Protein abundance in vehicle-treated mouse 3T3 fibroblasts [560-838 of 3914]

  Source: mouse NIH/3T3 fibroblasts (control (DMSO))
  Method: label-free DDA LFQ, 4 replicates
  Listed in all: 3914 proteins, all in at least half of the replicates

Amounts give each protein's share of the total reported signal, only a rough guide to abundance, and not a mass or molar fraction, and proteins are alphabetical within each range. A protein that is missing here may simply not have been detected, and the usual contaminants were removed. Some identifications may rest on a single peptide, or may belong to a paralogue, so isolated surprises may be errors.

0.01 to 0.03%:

| Symbol | Description |
| --- | --- |
| Abcf2 | ATP-binding cassette sub-family F member 2 |
| Abracl | Costars family protein ABRACL |
| Acaa2 | 3-ketoacyl-CoA thiolase, mitochondrial |
| Acadl | Long-chain specific acyl-CoA dehydrogenase, mitochondrial |
| Acat2 | Acetyl-CoA acetyltransferase, cytosolic |
| Actl6a/Actl6b | Actin-like protein 6A |
| Adh5 | Alcohol dehydrogenase class-3 |
| Adsl | Adenylosuccinate lyase |
| Adss2 | Adenylosuccinate synthetase isozyme 2 |
| Aimp1 | Aminoacyl tRNA synthase complex-interacting multifunctional protein 1 |
| Ak1 | Adenylate kinase isoenzyme 1 |
| Ak2 | Adenylate kinase 2, mitochondrial |
| Aldh18a1 | Delta-1-pyrroline-5-carboxylate synthase |
| Aldh9a1 | 4-trimethylaminobutyraldehyde dehydrogenase |
| Anp32a/Anp32c | Acidic leucine-rich nuclear phosphoprotein 32 family member A |
| Anxa4 | Annexin A4 |
| Anxa6 | Annexin |
| Anxa7 | Annexin A7 |
| Anxa8 | Annexin A8 |
| Apex1 | DNA repair nuclease/redox regulator APEX1 |
| Api5 | Apoptosis inhibitor 5 |
| Aprt | Adenine phosphoribosyltransferase |
| Arcn1 | Coatomer subunit delta |
| Arpc4 | Actin-related protein 2/3 complex subunit 4 |
| Atl3 | Atlastin-3 |
| Atp1b3 | Sodium/potassium-transporting ATPase subunit beta-3 |
| Atp2b1/Atp2b2 | Plasma membrane calcium-transporting ATPase 1 |
| Atp6v1a | V-type proton ATPase catalytic subunit A |
| Bag3 | BAG family molecular chaperone regulator 3 |
| Baiap2 | BAR/IMD domain-containing adapter protein 2 |
| Bub3 | Mitotic checkpoint protein BUB3 |
| Bzw2 | eIF5-mimic protein 1 |
| Cald1 | Caldesmon 1 |
| Capza1 | F-actin-capping protein subunit alpha |
| Capza2 | F-actin-capping protein subunit alpha-2 |
| Cars1 | Cysteine--tRNA ligase, cytoplasmic |
| Cast | Calpastatin |
| Cat | Catalase |
| Cbr3 | Carbonyl reductase [NADPH] 3 |
| Cbx5 | Chromobox protein homolog 5 |
| Cd63 | CD63 antigen |
| Cdc37 | Hsp90 co-chaperone Cdc37 |
| Ckap5 | Cytoskeleton-associated protein 5 |
| Clta | Clathrin light chain A |
| Cmpk1 | UMP-CMP kinase |
| Cnbp | CCHC-type zinc finger nucleic acid binding protein |
| Cnn2 | Calponin-2 |
| Col6a1 | Collagen alpha-1(VI) chain |
| Cops2 | COP9 signalosome complex subunit 2 |
| Cops3 | COP9 signalosome complex subunit 3 |
| Cops4 | COP9 signalosome complex subunit 4 |
| Cox4i1 | Cytochrome c oxidase subunit 4 isoform 1, mitochondrial |
| Cox5a | Cytochrome c oxidase subunit 5A, mitochondrial |
| Csnk2a1 | Casein kinase II subunit alpha |
| Ctnnd1 | Catenin delta-1 |
| Ctsb | Cathepsin B |
| Cyb5a | Cytochrome b5 |
| Cyfip1/Cyfip2 | Cytoplasmic FMR1-interacting protein 1 |
| Cyp51a1 | Lanosterol 14-alpha demethylase |
| Dbi | Acyl-CoA-binding protein |
| Dbn1 | Drebrin |
| Dctn2 | Dynactin subunit 2 |
| Ddx18 | ATP-dependent RNA helicase DDX18 |
| Ddx6 | Probable ATP-dependent RNA helicase DDX6 |
| Dhrs1 | Dehydrogenase/reductase SDR family member 1 |
| Dlst | Dihydrolipoyllysine-residue succinyltransferase component of 2-oxoglutarate dehydrogenase complex, mitochondrial |
| Dnaja1 | DnaJ homolog subfamily A member 1 |
| Dnm2 | Dynamin-2 |
| Dnmt1 | DNA (cytosine-5)-methyltransferase 1 |
| Dpp3 | Dipeptidyl peptidase 3 |
| Dpysl3 | Dihydropyrimidinase-related protein 3 |
| Dst | Dystonin |
| Ecpas | Proteasome adapter and scaffold protein ECM29 |
| Ehd2 | EH domain-containing protein 2 |
| Eif2a | Eukaryotic translation initiation factor 2A |
| Eif2s2 | Eukaryotic translation initiation factor 2 subunit 2 |
| Eif3h | Eukaryotic translation initiation factor 3 subunit H |
| Eif3j2/Eif3j1 | Eukaryotic translation initiation factor 3 subunit J-B |
| Eif4a3 | Eukaryotic initiation factor 4A-III |
| Eif4e | Eukaryotic translation initiation factor 4E |
| Eif4g2 | Eukaryotic translation initiation factor 4 gamma 2 |
| Eif4h | Eukaryotic translation initiation factor 4H |
| Eif5 | Eukaryotic translation initiation factor 5 |
| Eif5b | Eukaryotic translation initiation factor 5B |
| Elob | Elongin-B |
| Eloc | Elongin-C |
| Epb41l2 | Band 4.1-like protein 2 |
| Erh | Enhancer of rudimentary homolog |
| Erp29 | Endoplasmic reticulum resident protein 29 |
| Erp44 | Endoplasmic reticulum resident protein 44 |
| Etf1 | Eukaryotic peptide chain release factor subunit 1 |
| Etfb | Electron transfer flavoprotein subunit beta |
| Fbl | rRNA 2'-O-methyltransferase fibrillarin |
| Fen1 | Flap endonuclease 1 |
| Fkbp10 | Peptidyl-prolyl cis-trans isomerase FKBP10 |
| Fkbp1a | Peptidyl-prolyl cis-trans isomerase FKBP1A |
| Fkbp9 | Peptidyl-prolyl cis-trans isomerase FKBP9 |
| Flii | Protein flightless-1 homolog |
| Fn1 | Fibronectin |
| Fth1 | Ferritin heavy chain |
| Ftl1 | Ferritin light chain 1 |
| Fus | RNA-binding protein FUS |
| Fxr1 | RNA-binding protein FXR1 |
| Galk1 | Galactokinase |
| Glo1 | Lactoylglutathione lyase |
| Glod4 | Glyoxalase domain-containing protein 4 |
| Gnai2/Gnai1 | Guanine nucleotide-binding protein G(i) subunit alpha-2 |
| Got1 | Aspartate aminotransferase, cytoplasmic |
| Gpc1 | Glypican-1 |
| Hadh | Hydroxyacyl-coenzyme A dehydrogenase, mitochondrial |
| Hadhb | Trifunctional enzyme subunit beta, mitochondrial |
| Hmox2 | Heme oxygenase 2 |
| Hnrnpdl | Heterogeneous nuclear ribonucleoprotein D-like |
| Hsd17b10 | 3-hydroxyacyl-CoA dehydrogenase type-2 |
| Huwe1 | E3 ubiquitin-protein ligase HUWE1 |
| Idh3a | Isocitrate dehydrogenase [NAD] subunit alpha, mitochondrial |
| Igf2bp3 | Insulin-like growth factor 2 mRNA-binding protein 3 |
| Ilf2 | Interleukin enhancer-binding factor 2 |
| Impa1 | Inositol monophosphatase 1 |
| Khdrbs1/Khdrbs2/Khdrbs3 | KH domain-containing, RNA-binding, signal transduction-associated protein 1 |
| Kpna4 | Importin subunit alpha-3 |
| Ktn1 | Kinectin 1 |
| Lamb1 | Laminin subunit beta-1 |
| Lasp1 | LIM and SH3 domain protein 1 |
| Lgals9 | Galectin-9 |
| Lman1 | Protein ERGIC-53 |
| Lmnb2 | Lamin-B2 |
| Lonp1 | Lon protease homolog, mitochondrial |
| Lrrfip1 | Leucine-rich repeat flightless-interacting protein 1 |
| Lta4h | Leukotriene A-4 hydrolase |
| Manf | Mesencephalic astrocyte-derived neurotrophic factor |
| Map2k1 | Dual specificity mitogen-activated protein kinase kinase 1 |
| Marcks | Myristoylated alanine-rich C-kinase substrate |
| Mat2a/Mat1a | S-adenosylmethionine synthase isoform type-2 |
| Mcm4/Mcm8 | DNA replication licensing factor MCM4 |
| Me1 | NADP-dependent malic enzyme |
| Me2/Me3 | NAD-dependent malic enzyme, mitochondrial |
| Mesd | LRP chaperone MESD |
| Mki67 | Proliferation marker protein Ki-67 |
| Mta2 | Metastasis-associated protein MTA2 |
| Mtx2 | Metaxin-2 |
| Naa15/Naa16 | N-alpha-acetyltransferase 15, NatA auxiliary subunit |
| Ncam1 | Neural cell adhesion molecule 1 |
| Nfxl1 | Nuclear transcription factor, X-box binding-like 1 |
| Nolc1 | Nucleolar and coiled-body phosphoprotein 1 |
| Nomo1 | BOS complex subunit NOMO1 |
| Nop58 | Nucleolar protein 58 |
| Nploc4 | Nuclear protein localization protein 4 homolog |
| Npm3 | Nucleoplasmin-3 |
| Nqo1 | NAD(P)H dehydrogenase [quinone] 1 |
| Nrdc | Nardilysin |
| Nsf | Vesicle-fusing ATPase |
| Nucb1 | Nucleobindin-1 |
| Nutf2 | Nuclear transport factor 2 |
| Ostf1 | Osteoclast-stimulating factor 1 |
| Otub1 | Ubiquitin thioesterase OTUB1 |
| P4ha2 | Prolyl 4-hydroxylase subunit alpha-2 |
| Pabpc4 | Polyadenylate-binding protein |
| Pafah1b2 | Platelet-activating factor acetylhydrolase IB subunit alpha2 |
| Pak2 | Serine/threonine-protein kinase PAK 2 |
| Park7 | Parkinson disease protein 7 homolog |
| Parp1 | Poly [ADP-ribose] polymerase 1 |
| Pdcd11 | Protein RRP5 homolog |
| Pdgfrb | Platelet-derived growth factor receptor beta |
| Pdha1 | Pyruvate dehydrogenase E1 component subunit alpha, somatic form, mitochondrial |
| Pdhb | Pyruvate dehydrogenase E1 component subunit beta, mitochondrial |
| Pdlim5 | PDZ and LIM domain protein 5 |
| Pfas | Phosphoribosylformylglycinamidine synthase |
| Pfkl | ATP-dependent 6-phosphofructokinase, liver type |
| Pfkm | ATP-dependent 6-phosphofructokinase, muscle type |
| Pgls | 6-phosphogluconolactonase |
| Pgm1 | Phosphoglucomutase-1 |
| Pitpnb | Phosphatidylinositol transfer protein beta isoform |
| Pitrm1 | Presequence protease, mitochondrial |
| Pla2g4a | Cytosolic phospholipase A2 |
| Plaa | Phospholipase A-2-activating protein |
| Plod1 | Procollagen-lysine,2-oxoglutarate 5-dioxygenase 1 |
| Plod3 | Multifunctional procollagen lysine hydroxylase and glycosyltransferase LH3 |
| Pmm2 | Phosphomannomutase 2 |
| Por | NADPH--cytochrome P450 reductase |
| Ppm1g | Protein phosphatase 1G |
| Ppp1r7 | Protein phosphatase 1 regulatory subunit 7 |
| Ppp2cb | Serine/threonine-protein phosphatase 2A catalytic subunit beta isoform |
| Ppp3ca | Protein phosphatase 3 catalytic subunit alpha |
| Prdx5 | Peroxiredoxin-5, mitochondrial |
| Prps1 | Ribose-phosphate pyrophosphokinase 1 |
| Prpsap1 | Phosphoribosyl pyrophosphate synthase-associated protein 1 |
| Psip1 | PC4 and SFRS1-interacting protein |
| Psmb2 | Proteasome subunit beta type-2 |
| Psmb4 | Proteasome subunit beta type-4 |
| Psmb6 | Proteasome subunit beta type-6 |
| Psmb7 | Proteasome subunit beta type-7 |
| Psmd12 | 26S proteasome non-ATPase regulatory subunit 12 |
| Psmd14 | 26S proteasome non-ATPase regulatory subunit 14 |
| Psmd4 | 26S proteasome non-ATPase regulatory subunit 4 |
| Psmd5/Myh7b | 26S proteasome non-ATPase regulatory subunit 5 |
| Psmd7 | 26S proteasome non-ATPase regulatory subunit 7 |
| Ptgr1/Ccndbp1 | Prostaglandin reductase 1 |
| Puf60 | Poly(U)-binding-splicing factor PUF60 |
| Qars1 | Glutamine--tRNA ligase |
| Rab14 | Ras-related protein Rab-14 |
| Rab18 | Ras-related protein Rab-18 |
| Rab5c | Ras-related protein Rab-5C |
| Rab6a/Rab6b/Rab39a | Ras-related protein Rab-6A |
| Rai14 | Ankycorbin |
| Raly | RNA-binding protein Raly |
| Ranbp2 | E3 SUMO-protein ligase RanBP2 |
| Rbmxl1 | RNA binding motif protein, X-linked-like-1 |
| Rcc2 | Protein RCC2 |
| Rcn1 | Reticulocalbin-1 |
| Rock2 | Rho-associated protein kinase 2 |
| Rpl28 | Large ribosomal subunit protein eL28 |
| Rpl32/Rpl32-ps | Large ribosomal subunit protein eL32 |
| Rpl36 | Large ribosomal subunit protein eL36 |
| Rpl36a | Large ribosomal subunit protein eL42 |
| Rps23 | Small ribosomal subunit protein uS12 |
| Rps27 | Small ribosomal subunit protein eS27 |
| Rrm1 | Ribonucleoside-diphosphate reductase large subunit |
| Rsl1d1 | Ribosomal L1 domain-containing protein 1 |
| RTRAF | RNA transcription, translation and transport factor protein |
| Ruvbl2 | RuvB-like 2 |
| Sae1 | SUMO-activating enzyme subunit 1 |
| Sar1a | Small COPII coat GTPase SAR1A |
| Scpep1 | Retinoid-inducible serine carboxypeptidase |
| Sec13 | Protein SEC13 homolog |
| Sec23b | Protein transport protein Sec23B |
| Septin11 | Septin-11 |
| Septin8 | Septin-8 |
| Serpinb9b | R86 |
| Sf3a1 | Splicing factor 3A subunit 1 |
| Sf3b2 | Splicing factor 3B subunit 2 |
| Sh3bgrl | Adapter Sh3bgrl |
| Skic3 | Superkiller complex protein 3 |
| Skp1 | S-phase kinase-associated protein 1 |
| Slc25a12 | Electrogenic aspartate/glutamate antiporter SLC25A12, mitochondrial |
| Slc25a24 | Mitochondrial adenyl nucleotide antiporter SLC25A24 |
| Slc3a2 | Amino acid transporter heavy chain SLC3A2 |
| Smarca5/Smarca1 | SWI/SNF-related matrix-associated actin-dependent regulator of chromatin subfamily A member 5 |
| Smarcc2 | SWI/SNF complex subunit SMARCC2 |
| Smc2 | Structural maintenance of chromosomes protein 2 |
| Snrpd2 | Small nuclear ribonucleoprotein Sm D2 |
| Snrpd3 | Small nuclear ribonucleoprotein Sm D3 |
| Snu13 | NHP2-like protein 1 |
| Snx2 | Sorting nexin-2 |
| Spr | Sepiapterin reductase |
| Srp72 | Signal recognition particle subunit SRP72 |
| Srrt | Serrate RNA effector molecule homolog |
| Srsf6 | Serine/arginine-rich splicing factor 6 |
| Ssr1 | Translocon-associated protein subunit alpha |
| Ssr4 | Translocon-associated protein subunit delta |
| Stmn1/Stmn4 | Stathmin |
| Stt3a | Dolichyl-diphosphooligosaccharide--protein glycosyltransferase subunit STT3A |
| Suclg2 | Succinate--CoA ligase [GDP-forming] subunit beta, mitochondrial |
| Supt16h | FACT complex subunit SPT16 |
| Surf4 | Surfeit locus protein 4 |
| Taf15 | TAF15 RNA polymerase II, TATA box binding protein (TBP)-associated factor |
| Tbca | Tubulin-specific chaperone A |
| Tcea1/Tcea2 | Transcription elongation factor A protein 1 |
| Tmod3/Tmod2/Tmod1 | Tropomodulin-3 |
| Tnks1bp1 | 182 kDa tankyrase-1-binding protein |
| Top1/Top1mt | DNA topoisomerase 1 |
| Tpr | Nucleoprotein TPR |
| Tsn | Translin |
| Ttll12 | Tubulin--tyrosine ligase-like protein 12 |
| Txnl1 | Thioredoxin-like protein 1 |
| Txnrd1 | Thioredoxin reductase 1, cytoplasmic |
| Uba2 | SUMO-activating enzyme subunit 2 |
| Ubap2l | Ubiquitin-associated protein 2-like |
| Ube2i | SUMO-conjugating enzyme UBC9 |
| Ubqln1 | Ubiquilin-1 |
| Ubqln2 | Ubiquilin-2 |
| Uchl5 | Ubiquitin carboxyl-terminal hydrolase isozyme L5 |
| Ufm1 | Ubiquitin-fold modifier 1 |
| Uso1 | General vesicular transport factor p115 |
| Vapa | Vesicle-associated membrane protein-associated protein A |
| Vapb | Vesicle-associated membrane protein-associated protein B |
| Wdr12 | Ribosome biogenesis protein WDR12 |
| Xpnpep1 | Xaa-Pro aminopeptidase 1 |
| Ybx3 | Y-box-binding protein 3 |